Hordeum vulgare A0A287P2M4 – Uncharacterized protein

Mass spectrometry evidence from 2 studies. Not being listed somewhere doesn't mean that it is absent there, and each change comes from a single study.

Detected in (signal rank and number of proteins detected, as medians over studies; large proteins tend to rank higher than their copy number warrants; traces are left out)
• root  #470 of 1900 (1 study)
• shoot  #600 of 1800 (1 study)
• root tip  #2300 of 3900 (1 study)